Methyl-accepting chemotaxis protein IV (tap) in Escherichia coli [P07018]

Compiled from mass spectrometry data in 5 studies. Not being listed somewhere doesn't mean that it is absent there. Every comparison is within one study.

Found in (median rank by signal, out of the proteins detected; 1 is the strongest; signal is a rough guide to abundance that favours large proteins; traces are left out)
- biofilm	no. 1700 of 2500 (1 study)

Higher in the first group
- periplasmic hGH production (Hbp signal peptide) vs empty vector — Escherichia coli W3110 Δrha cells carrying a rhamnose-inducible expression vector, grown in LB — 1.7-fold (n=3)
- hfq deletion vs wild type — Escherichia coli K-12 MG1655 cells grown in Gutnick minimal medium and nitrogen-starved for 24 h — 6.5-fold (n=3)

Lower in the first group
- periplasmic hGH production (PhoA signal peptide) vs empty vector — Escherichia coli W3110 Δrha cells carrying a rhamnose-inducible expression vector, grown in LB — 1.9-fold (n=3)
- tolC ybjP double deletion vs wild type, exponential phase — Escherichia coli BW25113 cells grown in Mueller Hinton broth, exponential phase — quantified only in WT exponential (n=3)
- tolC ybjP double deletion vs wild type, stationary phase — Escherichia coli BW25113 cells grown in Mueller Hinton broth, stationary phase — quantified only in WT stationary (n=3)
- tsp deletion vs wild type — Escherichia coli K-12 MG1655 cells in late stationary phase LB culture — 13-fold (n=3)